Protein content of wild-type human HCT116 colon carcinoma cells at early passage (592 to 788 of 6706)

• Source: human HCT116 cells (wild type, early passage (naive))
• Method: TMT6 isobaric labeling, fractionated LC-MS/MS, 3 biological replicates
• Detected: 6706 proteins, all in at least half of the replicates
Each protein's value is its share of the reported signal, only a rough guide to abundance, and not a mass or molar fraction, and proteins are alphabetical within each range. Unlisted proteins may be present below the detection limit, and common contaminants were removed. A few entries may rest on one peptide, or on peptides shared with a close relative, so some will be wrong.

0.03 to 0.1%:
• ABCF1 (ATP-binding cassette sub-family F member 1) [Q8NE71]
• ACADM (Medium-chain specific acyl-CoA dehydrogenase, mitochondrial) [P11310]
• ACADVL (Very long-chain specific acyl-CoA dehydrogenase, mitochondrial) [P49748]
• ACO2 (Aconitate hydratase, mitochondrial) [A2A274]
• ACOT7 (Cytosolic acyl coenzyme A thioester hydrolase) [O00154]
• ACSL5 (Long-chain-fatty-acid--CoA ligase 5) [Q9ULC5]
• ADNP (Activity-dependent neuroprotector homeobox protein) [Q9H2P0]
• ADSS2 (Adenylosuccinate synthetase isozyme 2) [P30520]
• AIFM1 (Apoptosis-inducing factor 1, mitochondrial) [O95831]
• AIMP1 (Aminoacyl tRNA synthase complex-interacting multifunctional protein 1) [Q12904]
• ALDH1A3 (Retinaldehyde dehydrogenase 3) [P47895]
• ANLN (Anillin) [Q9NQW6]
• ANXA11 (Annexin A11) [P50995]
• APEH (Acylamino-acid-releasing enzyme) [C9JIF9]
• ARHGAP18 (Rho GTPase-activating protein 18) [Q8N392]
• ARPC1B (Actin-related protein 2/3 complex subunit 1B) [O15143]
• ATRX (Transcriptional regulator ATRX) [P46100]
• BAZ1A (Bromodomain adjacent to zinc finger domain protein 1A) [Q9NRL2]
• BIRC6 (Dual E2 ubiquitin-conjugating enzyme/E3 ubiquitin-protein ligase BIRC6) [Q9NR09]
• BMS1 (Ribosome biogenesis protein BMS1 homolog) [Q14692]
• CCDC47 (PAT complex subunit CCDC47) [Q96A33]
• CDC73 (Parafibromin) [Q6P1J9]
• CEP170 (Centrosomal protein of 170 kDa) [Q5SW79]
• CFL1 (Cofilin-1) [P23528]
• CHD1 (Chromodomain-helicase-DNA-binding protein 1) [O14646]
• CLIC1 (Chloride intracellular channel protein 1) [O00299]
• COX4I1 (Cytochrome c oxidase subunit 4 isoform 1, mitochondrial) [P13073]
• CPSF1 (Cleavage and polyadenylation specificity factor subunit 1) [Q10570]
• CRNKL1 (Crooked neck-like protein 1) [Q5JY65]
• CS (Citrate synthase) [B4DJV2]
• CSNK2A1 (Casein kinase II subunit alpha) [A0A087WY74]
• CTNNB1 (Catenin beta-1) [B4DGU4]
• CUL1 (Cullin-1) [Q13616]
• CUL4B (Cullin-4B) [Q13620]
• DCAF1 (DDB1- and CUL4-associated factor 1) [Q9Y4B6]
• DDX27 (Probable ATP-dependent RNA helicase DDX27) [Q96GQ7]
• DDX47 (Probable ATP-dependent RNA helicase DDX47) [Q9H0S4]
• DHX29 (ATP-dependent RNA helicase DHX29) [A0A087WYN9]
• DLAT (Dihydrolipoyllysine-residue acetyltransferase component of pyruvate dehydrogenase complex, mitochondrial) [P10515]
• DNAJA2 (DnaJ homolog subfamily A member 2) [O60884]
• DNAJB4 (DnaJ homolog subfamily B member 4) [Q9UDY4]
• DNAJC8 (DnaJ homolog subfamily C member 8) [O75937]
• DNMBP (Dynamin-binding protein) [Q6XZF7]
• DOCK7 (Dedicator of cytokinesis protein 7) [H0Y7L2]
• DSG2 (Desmoglein-2) [Q14126]
• EBNA1BP2 (EBNA1 binding protein 2, isoform CRA_d) [H7C2Q8]
• EEF1A2 (Elongation factor 1-alpha 2) [Q05639]
• EHD4 (EH domain-containing protein 4) [A0A087WUA5]
• EIF2S2 (Eukaryotic translation initiation factor 2 subunit 2) [P20042]
• EIF3I (Eukaryotic translation initiation factor 3 subunit I) [Q13347]
• EIF4H (Eukaryotic translation initiation factor 4H) [Q15056]
• EIF5 (Eukaryotic translation initiation factor 5) [P55010]
• ESF1 (ESF1 homolog) [Q9H501]
• EVPL (Envoplakin) [Q92817]
• FANCI (Fanconi anemia group I protein) [Q9NVI1]
• FARSA (Phenylalanine--tRNA ligase alpha subunit) [K7ER00]
• FEN1 (Flap endonuclease 1) [I3L3E9]
• FKBP5 (Peptidyl-prolyl cis-trans isomerase FKBP5) [Q13451]
• FLII (Protein flightless-1 homolog) [Q13045]
• FUBP3 (Far upstream element-binding protein 3) [Q96I24]
• FXR1 (RNA-binding protein FXR1) [P51114]
• G3BP2 (Ras GTPase-activating protein-binding protein 2) [Q9UN86]
• GFM1 (Elongation factor G, mitochondrial) [Q96RP9]
• GLG1 (Golgi apparatus protein 1) [Q92896]
• GOLGA3 (Golgin subfamily A member 3) [Q08378]
• GSR (Glutathione reductase, mitochondrial) [P00390]
• GSTP1 (Glutathione S-transferase P) [P09211]
• HCFC1 (Host cell factor 1) [A6NEM2]
• HGS (Hepatocyte growth factor-regulated tyrosine kinase substrate) [O14964]
• HIP1R (Huntingtin-interacting protein 1-related protein) [O75146]
• HNRNPUL1 (Heterogeneous nuclear ribonucleoprotein U-like protein 1) [Q9BUJ2]
• HTATSF1 (17S U2 SnRNP complex component HTATSF1) [O43719]
• IDH1 (Isocitrate dehydrogenase [NADP] cytoplasmic) [O75874]
• IDH3A (Isocitrate dehydrogenase [NAD] subunit alpha, mitochondrial) [P50213]
• IGF2BP3 (Insulin-like growth factor 2 mRNA-binding protein 3) [O00425]
• IPO9 (Importin-9) [Q96P70]
• ITGA6 (Integrin alpha-6) [P23229]
• JUP (Junction plakoglobin) [P14923]
• KIF23 (Kinesin-like protein) [H7BYN4]
• KRR1 (KRR1 small subunit processome component homolog) [Q13601]
• LAP3 (Cytosol aminopeptidase) [P28838]
• LARP4B (La-related protein 4B) [H0Y4V9]
• LMAN1 (Protein ERGIC-53) [P49257]
• LUZP1 (Leucine zipper protein 1) [Q86V48]
• MAGOH (Protein mago nashi homolog) [P61326]
• MPHOSPH10 (U3 small nucleolar ribonucleoprotein protein MPP10) [O00566]
• MPRIP (Myosin phosphatase Rho-interacting protein) [H0Y2S9]
• MRPS9 (Small ribosomal subunit protein uS9m) [P82933]
• MTDH (Protein LYRIC) [Q86UE4]
• MTHFD2 (Bifunctional methylenetetrahydrofolate dehydrogenase/cyclohydrolase, mitochondrial) [P13995]
• NDUFA9 (NADH dehydrogenase [ubiquinone] 1 alpha subcomplex subunit 9, mitochondrial) [Q16795]
• NOC2L (Nucleolar complex protein 2 homolog) [Q9Y3T9]
• NOL11 (Nucleolar protein 11) [Q9H8H0]
• NUP133 (Nuclear pore complex protein Nup133) [Q8WUM0]
• PABPC4 (Polyadenylate-binding protein 4) [Q13310]
• PACSIN2 (Protein kinase C and casein kinase substrate in neurons protein 2) [Q9UNF0]
• PAFAH1B1 (Platelet-activating factor acetylhydrolase IB subunit beta) [P43034]
• PAK2 (Serine/threonine-protein kinase PAK 2) [Q13177]
• PAPSS1 (Bifunctional 3'-phosphoadenosine 5'-phosphosulfate synthase 1) [O43252]
• PARP4 (Protein mono-ADP-ribosyltransferase PARP4) [Q9UKK3]
• PBRM1 (Protein polybromo-1) [Q86U86]
• PDHA1 (Pyruvate dehydrogenase E1 component subunit alpha, somatic form, mitochondrial) [P08559]
• PFAS (Phosphoribosylformylglycinamidine synthase) [O15067]
• PGM2 (Phosphopentomutase) [Q96G03]
• PITRM1 (Presequence protease, mitochondrial) [Q5JRX3]
• PLIN3 (Perilipin-3) [O60664]
• PNN (Pinin) [Q9H307]
• PNPT1 (Polyribonucleotide nucleotidyltransferase 1, mitochondrial) [Q8TCS8]
• POLA1 (DNA polymerase) [A0A087WU64]
• PPA1 (Inorganic pyrophosphatase) [Q15181]
• PRKCSH (Glucosidase 2 subunit beta) [K7ELL7]
• PRMT1 (Protein arginine N-methyltransferase 1) [E9PKG1]
• PRMT5 (Protein arginine N-methyltransferase 5) [O14744]
• PRRC2A (Protein PRRC2A) [P48634]
• PSMD8 (26S proteasome non-ATPase regulatory subunit 8) [P48556]
• PSME2 (Proteasome activator complex subunit 2) [A0A087X1Z3]
• PSME4 (Proteasome activator complex subunit 4) [Q14997]
• PTK2 (Focal adhesion kinase 1) [Q05397]
• PTPN1 (Tyrosine-protein phosphatase non-receptor type 1) [P18031]
• RAB7A (Ras-related protein Rab-7a) [P51149]
• RALY (RNA-binding protein Raly) [Q9UKM9]
• RAP1GDS1 (Rap1 GTPase-GDP dissociation stimulator 1) [P52306]
• RBM10 (RNA-binding protein 10) [P98175]
• RBM12 (RNA-binding protein 12) [Q9NTZ6]
• RBM26 (RNA-binding protein 26) [Q5T8P6]
• RBM28 (RNA-binding protein 28) [Q9NW13]
• RBM39 (RNA-binding protein 39) [Q14498]
• RCC1 (Regulator of chromosome condensation) [P18754]
• RFC1 (Replication factor C subunit 1) [P35251]
• RFC4 (Replication factor C subunit 4) [P35249]
• RFC5 (Replication factor C subunit 5) [P40937]
• RO60 (RNA-binding protein RO60) [P10155]
• RPAP3 (RNA polymerase II-associated protein 3) [Q9H6T3]
• RPL12 (Large ribosomal subunit protein uL11) [P30050]
• RPL18 (Large ribosomal subunit protein eL18) [Q07020]
• RPL18A (Large ribosomal subunit protein eL20) [Q02543]
• RPL21 (Large ribosomal subunit protein eL21) [P46778]
• RPL24 (Large ribosomal subunit protein eL24) [P83731]
• RPL28 (Large ribosomal subunit protein eL28) [P46779]
• RPL30 (Large ribosomal subunit protein eL30) [P62888]
• RPL34 (Large ribosomal subunit protein eL34) [P49207]
• RPN2 (Dolichyl-diphosphooligosaccharide--protein glycosyltransferase subunit 2) [P04844]
• RPSA (40S ribosomal protein SA) [A0A0C4DG17]
• RRM1 (Ribonucleoside-diphosphate reductase large subunit) [P23921]
• RRP1B (Ribosomal RNA processing protein 1 homolog B) [Q14684]
• SART1 (U4/U6.U5 tri-snRNP-associated protein 1) [O43290]
• SCRIB (Protein scribble homolog) [A0A0G2JNZ2]
• SEC31A (Protein transport protein Sec31A) [D6REX3]
• SERPINB1 (Leukocyte elastase inhibitor) [P30740]
• SERPINB6 (Serpin B6) [A0A024QZX5]
• SF3A3 (Splicing factor 3A subunit 3) [Q12874]
• SH3GL1 (Endophilin-A2) [Q99961]
• SIN3A (Paired amphipathic helix protein Sin3a) [Q96ST3]
• SLK (STE20-like serine/threonine-protein kinase) [Q9H2G2]
• SMARCA4 (SWI/SNF-related matrix-associated actin-dependent regulator of chromatin subfamily A member 4) [P51532]
• SNRPA1 (U2 small nuclear ribonucleoprotein A') [P09661]
• SNRPD2 (Small nuclear ribonucleoprotein Sm D2) [P62316]
• SNX2 (Sorting nexin-2) [O60749]
• SNX6 (Sorting nexin 6, isoform CRA_b) [A0A0A0MRI2]
• SRPRA (Signal recognition particle receptor subunit alpha) [P08240]
• SRSF4 (Serine/arginine-rich splicing factor 4) [Q08170]
• SWAP70 (Switch-associated protein 70) [Q9UH65]
• SYMPK (Symplekin) [Q92797]
• SYNE2 (Nesprin-2) [Q8WXH0]
• TBRG4 (FAST kinase domain-containing protein 4) [Q969Z0]
• TES (Testin) [Q9UGI8]
• THOC2 (THO complex subunit 2) [Q8NI27]
• THOP1 (Thimet oligopeptidase) [P52888]
• TPM4 (Tropomyosin alpha-4 chain) [K7EQW8]
• TPP2 (Tripeptidyl-peptidase 2) [Q5VZU9]
• TRIP10 (Cdc42-interacting protein 4) [Q15642]
• TXNRD1 (Thioredoxin reductase 1, cytoplasmic) [A0A087WSW9]
• UBA6 (Ubiquitin-like modifier-activating enzyme 6) [A0AVT1]
• UBAP2L (Ubiquitin-associated protein 2-like) [Q14157]
• UBE3A (Ubiquitin-protein ligase E3A) [Q05086]
• UBR5 (E3 ubiquitin-protein ligase UBR5) [O95071]
• UCHL5 (Ubiquitin carboxyl-terminal hydrolase isozyme L5) [Q9Y5K5]
• UFL1 (E3 UFM1-protein ligase 1) [O94874]
• UQCRC2 (Cytochrome b-c1 complex subunit 2, mitochondrial) [P22695]
• USP10 (Ubiquitin carboxyl-terminal hydrolase 10) [Q14694]
• USP14 (Ubiquitin carboxyl-terminal hydrolase 14) [P54578]
• USP15 (Ubiquitin carboxyl-terminal hydrolase 15) [Q9Y4E8]
• UTP15 (U3 small nucleolar RNA-associated protein 15 homolog) [Q8TED0]
• UTP18 (U3 small nucleolar RNA-associated protein 18 homolog) [Q9Y5J1]
• UTRN (Utrophin) [P46939]
• VBP1 (Prefoldin subunit 3) [P61758]
• VIM (Vimentin) [B0YJC4]
• VIRMA (Protein virilizer homolog) [Q69YN4]
• WARS1 (Tryptophan--tRNA ligase, cytoplasmic) [P23381]
• WDR36 (WD repeat-containing protein 36) [Q8NI36]
• YLPM1 (YLP motif-containing protein 1) [P49750]
• YME1L1 (ATP-dependent zinc metalloprotease YME1L1) [Q96TA2]
• YWHAB (14-3-3 protein beta/alpha) [P31946]
• YWHAH (14-3-3 protein eta) [Q04917]
• YWHAQ (14-3-3 protein theta) [P27348]
• ZC3HAV1 (Zinc finger CCCH-type antiviral protein 1) [C9J6P4]
• ZFR (Zinc finger RNA-binding protein) [Q96KR1]